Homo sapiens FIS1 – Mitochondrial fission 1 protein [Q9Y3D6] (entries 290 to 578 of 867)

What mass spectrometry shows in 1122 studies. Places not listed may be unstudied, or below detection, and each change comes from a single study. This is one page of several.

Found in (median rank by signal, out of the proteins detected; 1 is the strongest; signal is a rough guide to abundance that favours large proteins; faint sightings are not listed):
* double-positive cells [#1800 of 5800 (1 study)]
* dorsolateral prefrontal cortex [#1300 of 2800 (1 study)]
* granulosa cells [#1500 of 4000 (4 studies, 1100 to 1600)]
* HCC1937 cells [#1500 of 4100 (1 study)]
* WM-266-4 cells [#1200 of 2500 (1 study)]
* epithelial cells [#1300 of 2900 (1 study)]
* BEAS-2B cells [#1000 of 1700 (2 studies, 480 to 1500)]
* iris [#1300 of 2800 (1 study)]
* cardiac microtissues [#1300 of 2800 (1 study)]
* carotid artery [#1100 of 2200 (1 study)]
* IGROV1 cells [#1700 of 5200 (1 study)]
* foreskin fibroblasts [#1300 of 3000 (3 studies, 1100 to 2200)]
* pericytes (Homo sapiens with Human immunodeficiency virus 1 with Severe acute respiratory syndrome coronavirus 2) [#2000 of 6500 (1 study)]
* myoblasts (Homo sapiens with Zika virus) [#1400 of 3300 (1 study)]
* conventional CD4+ T cells [#1300 of 3000 (1 study)]
* duodenum [#940 of 1500 (1 study)]
* colon submucosa/wall [#1300 of 3000 (1 study)]
* colorectal adenoma [#1800 of 5200 (2 studies, 1000 to 2500)]
* regulatory T cells [#1400 of 3100 (1 study)]
* myoblasts [#1400 of 3400 (1 study)]
* bone marrow stromal stem cells [#1500 of 3700 (1 study)]
* tonsil [#1500 of 3600 (2 studies)]
* T cells [#1500 of 3700 (5 studies, 870 to 2100)]
* Huh7 cells [#2100 of 7400 (9 studies, middle half 1000 to 2700)]
* dentate gyrus [#1700 of 4900 (1 study)]
* HSMM-C3 cells [#1600 of 4100 (1 study)]
* pancreatic cancer cell lines [#1500 of 3500 (1 study)]
* ME-1 cells [#1900 of 5800 (1 study)]
* Jurkat cells [#2000 of 6500 (13 studies, middle half 980 to 3200)]
* visceral adipose tissue [#1200 of 2400 (2 studies)]
* CD34+ bone marrow cells [#1600 of 4100 (1 study)]
* astrocytes [#1700 of 4800 (2 studies, 1300 to 2200)]
* valve interstitial cells [#2200 of 7600 (1 study)]
* T47D cells [#1500 of 3800 (7 studies, 470 to 3900)]
* anus [#1300 of 2600 (1 study)]
* hippocampus [#1600 of 4200 (3 studies, 1400 to 2900)]
* pericytes (Homo sapiens with Severe acute respiratory syndrome coronavirus 2) [#2000 of 6500 (1 study)]
* MNT-1 cells [#1900 of 5800 (2 studies, 1800 to 2000)]
* NCI-H292 cells [#1100 of 2000 (1 study)]
* coronary artery smooth muscle cells [#1500 of 3600 (2 studies)]
* VM-Cub-1 cells [#1300 of 2400 (1 study)]
* OE33 cells [#1700 of 4600 (2 studies, 1500 to 2000)]
* SNU-387 cells [#2000 of 6300 (2 studies, 1300 to 2800)]
* lung tumor [#1800 of 4700 (5 studies, 1400 to 3300)]
* low-grade serous ovarian carcinoma cell lines [#1900 of 5500 (1 study)]
* HEK293 cells [#2100 of 6600 (37 studies, middle half 1600 to 2500)]
* blood platelets [#1600 of 3700 (2 studies, 1400 to 1800)]
* type 2 skeletal muscle fibers [#1100 of 1900 (1 study)]
* WaGa cells (Homo sapiens with Merkel cell polyomavirus) [#1700 of 4200 (1 study)]
* HT-1080 cells [#2100 of 6600 (4 studies, 1300 to 3400)]
* A549-ACE2 cells (Homo sapiens with Severe acute respiratory syndrome coronavirus 2) [#1900 of 5200 (3 studies, 1800 to 3400)]
* lung [#1600 of 4000 (8 studies, middle half 1300 to 2000)]
* mesenchymal stem cells [#1400 of 3000 (2 studies, 1400 to 1500)]
* BT-20 cells [#2000 of 6000 (2 studies, 640 to 3400)]
* neural progenitor cells [#2000 of 5700 (5 studies, 790 to 2600)]
* mature monocyte-derived dendritic cells [#1600 of 3800 (1 study)]
* SK-N-SH cells (Homo sapiens with Japanese encephalitis virus) [#1500 of 3200 (1 study)]
* podocytes [#1300 of 2700 (2 studies, 1100 to 1600)]
* ovarian carcinoma [#1700 of 4400 (1 study)]
* DKFZ-BT66 cells [#2000 of 5700 (1 study)]
* THP-1 cells (Homo sapiens with Semliki Forest virus) [#1800 of 4900 (1 study)]
* macrophages [#1600 of 3900 (1 study)]
* Caki-1 cells [#1200 of 2200 (1 study)]
* SK-N-SH cells (Homo sapiens with Severe acute respiratory syndrome coronavirus 2) [#1800 of 4600 (1 study)]
* A549 cells (Homo sapiens with Human adenovirus C serotype 5) [#2000 of 5600 (1 study)]
* HSC-6 cells [#1500 of 3200 (1 study)]
* semen [#1100 of 1800 (1 study)]
* H1792 cells [#1400 of 2900 (1 study)]
* HCA2 fibroblasts [#1200 of 2000 (1 study)]
* A549 cells (Homo sapiens with Influenza B virus) [#1900 of 5300 (1 study)]
* dermal lymphatic endothelial cells [#1800 of 4600 (1 study)]
* LNCaP AI cells [#2200 of 6700 (1 study)]
* ReN-derived astrocytes [#1300 of 2300 (1 study)]
* iPSC-derived retinal pigment epithelium [#2300 of 7600 (1 study)]
* A549-ACE2 cells (Homo sapiens with Severe acute respiratory syndrome-related coronavirus) [#1800 of 4800 (1 study)]
* HFE145 cells [#1300 of 2400 (1 study)]
* trophectoderm-like cells [#2500 of 8600 (1 study)]
* uterine fluid [#1300 of 2400 (1 study)]
* Hs 766T cells [#1400 of 2700 (1 study)]
* intermediate monocytes [#1700 of 4100 (1 study)]
* iPSC-derived neural stem cells [#1000 of 1500 (1 study)]
* endothelial cells [#1800 of 4300 (1 study)]
* bronchial epithelial cells [#1800 of 4600 (2 studies, 1100 to 2600)]
* aortic smooth muscle cells [#2000 of 5300 (1 study)]
* RT-112 cells [#1400 of 2600 (2 studies, 1200 to 1600)]
* Calu-3 cells (Homo sapiens with Severe acute respiratory syndrome coronavirus 2) [#2300 of 7400 (3 studies, 2200 to 4000)]
* meningioma [#1300 of 2100 (1 study)]
* left atrial appendage [#1300 of 2200 (1 study)]
* 786-O cells [#1100 of 1600 (1 study)]
* iPS cells [#1700 of 3800 (4 studies, 1400 to 2100)]
* K562 cells [#2100 of 6000 (18 studies, middle half 1700 to 2400)]
* seminal vesicle [#1200 of 1800 (1 study)]
* NCI-H660 cells [#2700 of 9500 (1 study)]
* HEK293T cells [#2100 of 5700 (29 studies, middle half 1500 to 2800)]
* Capan-2 cells [#1400 of 2400 (3 studies, 1200 to 1800)]
* limbal epithelial stem cells [#1800 of 4100 (1 study)]
* kidney organoids [#1700 of 3800 (2 studies, 1600 to 1800)]
* thoracic aorta [#2300 of 6800 (1 study)]
* CD8+ T cells [#1400 of 2600 (1 study)]
* cerebral organoids [#2200 of 6500 (6 studies, 750 to 2900)]
* Calu-3 cells [#2400 of 7400 (2 studies, 2300 to 2500)]
* prostate cancer cells [#2600 of 8400 (2 studies, 1700 to 3400)]
* astrocytes (Homo sapiens with Severe acute respiratory syndrome coronavirus 2) [#2100 of 5600 (1 study)]
* A375R cells [#2100 of 5600 (1 study)]
* glomeruli [#1800 of 4000 (2 studies, 1000 to 2500)]
* PNT1A cells [#2100 of 5300 (1 study)]
* lung adenocarcinoma cells [#2400 of 7100 (2 studies, 1600 to 3200)]
* MM.1S cells [#2200 of 5900 (7 studies, 660 to 5500)]
* DLD-1 cells [#1900 of 4600 (7 studies, 1100 to 3700)]
* AC16 cells [#2300 of 6500 (2 studies, 1600 to 3000)]
* thyroid gland [#1800 of 4100 (2 studies, 1800 to 1900)]
* ascending colon [#1400 of 2300 (1 study)]
* glioma stem cells [#2400 of 7000 (3 studies, 930 to 3400)]
* cultured adipocytes [#2200 of 6000 (1 study)]
* mature monocyte-derived dendritic cells (Homo sapiens with human herpesvirus 1) [#1800 of 3800 (1 study)]
* pancreatic β-like cell spheroids [#1400 of 2400 (1 study)]
* Panc-1 cells [#2300 of 6600 (5 studies, 1700 to 4400)]
* SW620 cells [#2000 of 5000 (4 studies, 1300 to 3600)]
* UPMD2 cells [#1600 of 3200 (1 study)]
* ileum [#1700 of 3500 (1 study)]
* Huh1 cells [#2200 of 5900 (2 studies, 1800 to 2600)]
* HPAF-II cells [#1800 of 3800 (2 studies, 1500 to 2100)]
* OPM-2 cells [#2600 of 8100 (1 study)]
* LS174T cells [#2000 of 4700 (2 studies, 1900 to 2100)]
* neural stem cells [#2700 of 8400 (2 studies, 1800 to 3500)]
* glioblastoma stem cells [#1500 of 2500 (1 study)]
* LPS141 cells [#2400 of 6600 (1 study)]
* iPSC-derived myoblasts [#2200 of 5700 (1 study)]
* astrocytes (Homo sapiens with Human immunodeficiency virus 1 with Severe acute respiratory syndrome coronavirus 2) [#2200 of 5600 (1 study)]
* U251 cells [#2200 of 5400 (3 studies, 1400 to 2300)]
* colon cancer cells [#2300 of 6100 (1 study)]
* HMy2.C1R cells [#2600 of 7700 (1 study)]
* blood [#1700 of 3400 (1 study)]
* OV81.2 cells [#2500 of 7200 (1 study)]
* MKL-1 cells (Homo sapiens with Merkel cell polyomavirus) [#1900 of 3900 (1 study)]
* premotor cortex [#1800 of 3700 (1 study)]
* U2OS cells [#2000 of 4600 (14 studies, middle half 1700 to 2300)]
* JHOC-5 cells [#2500 of 6900 (2 studies, 2300 to 2700)]
* A549-ACE2 cells [#2200 of 5100 (3 studies, 1800 to 3400)]
* DKFZ-BT40 cells [#2300 of 5600 (1 study)]
* NIH:OVCAR-3 cells [#2100 of 4900 (1 study)]
* CD4+CCR6+ T cells [#2100 of 5000 (1 study)]
* honeycomb cyst airway [#1800 of 3500 (1 study)]
* QH cells [#1800 of 3500 (1 study)]
* Ramos cells [#2300 of 5500 (4 studies, 1600 to 4700)]
* HAP1 cells [#2600 of 7100 (11 studies, middle half 2100 to 3800)]
* MCF7 and T47D cells [#2600 of 7400 (1 study)]
* THP-1 cells [#2000 of 4200 (12 studies, middle half 1500 to 3000)]
* perirhinal cortex [#2200 of 4900 (1 study)]
* MDA-MB-231 cells [#2100 of 4800 (24 studies, middle half 1500 to 2500)]
* gastric cancer cell lines [#2700 of 7500 (1 study)]
* AML blasts [#2300 of 5800 (2 studies, 1700 to 3000)]
* MO3.13 cells [#1700 of 3100 (1 study)]
* UPMM3 cells [#1800 of 3200 (1 study)]
* skin [#2100 of 4500 (4 studies, 1100 to 2600)]
* embryoid bodies [#2600 of 7200 (1 study)]
* HFF-1 cells (Homo sapiens with Monkeypox virus) [#1700 of 3000 (1 study)]
* T2 cells [#2100 of 4700 (1 study)]
* iPSC-derived cardiac cells [#2600 of 6800 (1 study)]
* BJ-5ta cells [#2500 of 6400 (1 study)]
* SK-BR-3 cells [#2300 of 5600 (3 studies, 480 to 2400)]
* esophageal epithelium [#1600 of 2500 (1 study)]
* HPNE cells [#2200 of 4900 (1 study)]
* A549 cells [#2600 of 6700 (20 studies, middle half 1600 to 3800)]
* CFPAC-1 cells [#1500 of 2300 (1 study)]
* pancreatic duct-like organoids [#2300 of 5200 (2 studies, 1400 to 3100)]
* U1 cells (Homo sapiens with Human immunodeficiency virus 1) [#2600 of 6400 (1 study)]
* KM12 cells [#2400 of 5500 (2 studies, 2000 to 2800)]
* paraganglioma [#1900 of 3500 (1 study)]
* BT12 cells [#1600 of 2400 (1 study)]
* H1944 cells [#1700 of 2700 (1 study)]
* vertebra [#2400 of 5700 (1 study)]
* colon organoids [#1900 of 3300 (3 studies, 520 to 2000)]
* Ewing sarcoma cells [#2800 of 7300 (1 study)]
* A431 cells [#2500 of 6200 (4 studies, 790 to 5200)]
* Caco-2 cells [#2300 of 5200 (5 studies, 1400 to 4600)]
* LS180 cells [#3400 of 11000 (1 study)]
* A1847 cells [#2100 of 4400 (1 study)]
* SUIT-2 cells [#1600 of 2500 (1 study)]
* SK-N-BE(2) cells (Homo sapiens with Human alphaherpesvirus 3) [#2400 of 5600 (1 study)]
* THP-1 macrophages [#2300 of 4800 (8 studies, middle half 1500 to 2800)]
* sonicate fluid [#1700 of 2700 (1 study)]
* THP-1 cells (Homo sapiens with Mycobacterium marinum) [#1800 of 3100 (1 study)]
* hTERT-BJ-5ta fibroblasts [#1600 of 2300 (1 study)]
* T-REx-293 cells [#2700 of 7100 (2 studies, 2400 to 3100)]
* temporal lobe [#2000 of 3800 (1 study)]
* HaCaT cells [#2500 of 5800 (5 studies, 1100 to 4100)]
* bone marrow plasma cells [#2300 of 4900 (2 studies, 610 to 4000)]
* A2780 cells [#2800 of 7300 (3 studies, 2700 to 3100)]
* liver spheroids [#2500 of 5900 (1 study)]
* small airway [#1700 of 2600 (1 study)]
* epidermal keratinocytes [#1700 of 2600 (2 studies, 740 to 2600)]
* A549 cells (Homo sapiens with Influenza A virus) [#2800 of 7100 (4 studies, 1800 to 4300)]
* C3A cells [#1900 of 3400 (1 study)]
* UPMM2 cells [#1800 of 3000 (1 study)]
* BxPC-3 cells [#1600 of 2400 (1 study)]
* HepAD38 cells [#2200 of 4400 (1 study)]
* dental pulp stem cells [#2200 of 4400 (1 study)]
* dermal microvascular endothelial cells [#2700 of 6500 (1 study)]
* HL-60 cells [#2400 of 5400 (5 studies, 510 to 3500)]
* placenta [#1700 of 2500 (1 study)]
* kidney tubules [#2400 of 5000 (1 study)]
* PL45 cells [#1700 of 2500 (1 study)]
* naive pluripotent stem cells [#2200 of 4300 (1 study)]
* blood neutrophils [#2200 of 4200 (6 studies, 2000 to 3400)]
* iPSC-derived neural cells [#3100 of 8300 (1 study)]
* DU145 cells [#2700 of 6200 (2 studies, 1900 to 3400)]
* RPTEC/TERT1 cells [#2000 of 3300 (2 studies, 1900 to 2000)]
* olfactory neuroepithelial cells [#1800 of 2900 (1 study)]
* LS1034 cells [#3000 of 7900 (1 study)]
* sensorimotor cortex [#1900 of 3200 (1 study)]
* KM12L4a cells [#2600 of 5600 (1 study)]
* SUP-T1 cells [#1800 of 2700 (2 studies, 1500 to 2000)]
* SW1710 cells [#1700 of 2500 (1 study)]
* pancreatic stellate cells [#2200 of 4200 (1 study)]
* SK-MEL-147 cells [#3100 of 8000 (1 study)]
* 293T cells (Homo sapiens with Severe acute respiratory syndrome coronavirus 2) [#3000 of 7600 (1 study)]
* urothelial tumor cells [#2100 of 3700 (1 study)]
* Caco-2 cells (Homo sapiens with Severe acute respiratory syndrome coronavirus 2) [#2500 of 5100 (4 studies, 1800 to 2900)]
* hTERT RPE-1 cells [#3000 of 7800 (2 studies, 1100 to 4900)]
* monocytes [#2000 of 3400 (2 studies, 1300 to 2700)]
* thymus [#1900 of 3100 (1 study)]
* motor cortex [#1900 of 3000 (1 study)]
* SK-MEL-28 cells [#2900 of 7000 (2 studies, 1300 to 4500)]
* U-87 MG cells [#2500 of 5200 (4 studies, 150 to 4500)]
* SD-1 cells [#2600 of 5700 (1 study)]
* kidney tubulointerstitium [#2900 of 6800 (1 study)]
* SUM159PT cells [#2600 of 5600 (4 studies, 1300 to 4700)]
* SF188 cells [#1800 of 2800 (1 study)]
* AC16 cells (Homo sapiens with Severe acute respiratory syndrome coronavirus 2) [#2300 of 4400 (1 study)]
* acute myeloid leukemia cells [#2300 of 4300 (1 study)]
* SK-HEP-1 cells [#2100 of 3600 (1 study)]
* LP-1 cells [#3200 of 8100 (1 study)]
* iPSC-derived astrocytes [#2900 of 6800 (4 studies, 1000 to 4700)]
* KGN cells [#2200 of 4100 (3 studies, 1400 to 2500)]
* testis [#2700 of 5700 (1 study)]
* oral squamous cell carcinoma [#2400 of 4600 (1 study)]
* 293T cells [#3100 of 7600 (1 study)]
* sputum [#1800 of 2600 (1 study)]
* MDA-MB-468 cells [#2800 of 6200 (4 studies, 1700 to 6800)]
* bone marrow stromal cells [#1900 of 2800 (2 studies, 1100 to 2700)]
* MOLT-4 cells [#2700 of 5600 (2 studies, 2500 to 2800)]
* Ishikawa cells [#2900 of 6800 (1 study)]
* HK-2 cells (Homo sapiens with Severe acute respiratory syndrome coronavirus 2) [#2300 of 4300 (1 study)]
* HEK293T cells (Homo sapiens with Severe acute respiratory syndrome coronavirus 2) [#2600 of 5200 (1 study)]
* BeWo b30 cells [#2200 of 4000 (1 study)]
* HK-2 cells [#2400 of 4600 (2 studies, 2300 to 2500)]
* HepG2 cells [#2900 of 6400 (18 studies, middle half 2000 to 3500)]
* OCI-AML2 cells [#2600 of 5200 (2 studies, 1800 to 3400)]
* adipocytes [#2200 of 3700 (2 studies, 1300 to 3100)]
* medulloblastoma [#3100 of 7700 (2 studies, 2200 to 4100)]
* A549 cells (Homo sapiens with Simian adenovirus Y25 with Severe acute respiratory syndrome coronavirus 2) [#2900 of 6400 (1 study)]
* HFFF-TERT fibroblasts [#3000 of 6900 (2 studies, 840 to 5100)]
* ACHN cells [#2100 of 3400 (1 study)]
* pelvis [#2700 of 5400 (1 study)]
* SQ20B cells [#2100 of 3200 (1 study)]
* choroid plexus organoids [#2900 of 6300 (1 study)]
* ARPE-19 cells [#3000 of 6600 (2 studies, 1900 to 4000)]
* UM-UC-3 cells [#2000 of 3100 (1 study)]
* NT2-D1 cells [#2500 of 4800 (1 study)]
* HUVEC-CS cells [#2800 of 5900 (1 study)]
* MIA PaCa-2 cells [#2800 of 6100 (9 studies, middle half 1800 to 3900)]
* induced neurons [#2500 of 4600 (4 studies, 1300 to 3300)]
* HFFF-TERT fibroblasts (Homo sapiens with Vaccinia virus) [#3100 of 6900 (2 studies, 980 to 5200)]
* SNU-C5 cells (Homo sapiens with Escherichia coli) [#3500 of 9100 (1 study)]
* Huh7 cells (Homo sapiens with Severe acute respiratory syndrome coronavirus 2) [#2800 of 5900 (2 studies, 2700 to 2900)]
* OVCAR-8 cells [#2900 of 6300 (2 studies, 1700 to 4200)]
* HCT116 cells [#2900 of 6000 (23 studies, middle half 2100 to 3800)]
* N/TERT keratinocytes [#2500 of 4700 (1 study)]
* fibroblasts (Homo sapiens with Human betaherpesvirus 5) [#3100 of 6900 (1 study)]
* 92-1 cells [#2000 of 2900 (1 study)]
* SNU-C5 cells [#3300 of 8000 (1 study)]
* pancreatic tumor epithelium [#2100 of 3200 (1 study)]
* 1BR3-hTERT cells [#3200 of 7400 (1 study)]
* H4 cells [#2700 of 5100 (1 study)]
* kidney tubular epithelial cells [#3600 of 9200 (1 study)]
* ES-2 cells [#2600 of 4800 (1 study)]
* OECM-1 cells [#3100 of 6700 (1 study)]
* low-density neutrophils [#2100 of 3100 (1 study)]
* induced regulatory T cells [#2200 of 3500 (1 study)]
* ERα-CALUX cells [#2600 of 4700 (1 study)]
* middle temporal gyrus [#2200 of 3200 (1 study)]
* A431/CCKBR cells [#2300 of 3500 (1 study)]
* A549 cells (Homo sapiens with Severe acute respiratory syndrome coronavirus 2) [#2400 of 4100 (4 studies, 1800 to 3800)]
* GAMG cells [#3200 of 7000 (2 studies, 1900 to 4400)]
* TT cells [#3400 of 8100 (1 study)]
* OCI-AML5 cells [#2900 of 5900 (1 study)]
* iPSC-derived podocytes [#2200 of 3400 (1 study)]
* bronchial epithelial cells (Homo sapiens with Severe acute respiratory syndrome-related coronavirus) [#2800 of 5400 (1 study)]